## Dipeptide ABC transporter-periplasmic binding protein (dppA-I), Pseudomonas putida

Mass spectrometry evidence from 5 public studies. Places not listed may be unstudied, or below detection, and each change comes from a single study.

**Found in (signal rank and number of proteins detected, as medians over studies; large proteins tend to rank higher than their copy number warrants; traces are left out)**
cultured cells	no. 980 of 2600 (4 studies, 290 to 1900)

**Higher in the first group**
CRISPRi PP_0368+PP_0751+PP_0812+PP_0815 vs control strain [Pseudomonas putida KT2440 CRISPRi strains engineered for isoprenol production]: quantified only in 0368+0751+0812+0815 (n=3)
CRISPRi PP_0368+PP_0751+PP_0812 vs control strain [Pseudomonas putida KT2440 CRISPRi strains engineered for isoprenol production]: quantified only in 0368+0751+0812 (n=3)
CRISPRi PP_0368+PP_0751+PP_0813 vs control strain [Pseudomonas putida KT2440 CRISPRi strains engineered for isoprenol production]: quantified only in 0368+0751+0813 (n=3)
CRISPRi PP_0368+PP_0812+PP_0814 vs control strain [Pseudomonas putida KT2440 CRISPRi strains engineered for isoprenol production]: quantified only in 0368+0812+0814 (n=3); this study has 4 more such comparisons
0.5 uM PQQ vs DMSO, start-phase culture [Pseudomonas putida KT2440 cells]: 1.8x (n=4)
50 uM PQQ vs DMSO, start-phase culture [Pseudomonas putida KT2440 cells]: 2.3x (n=4)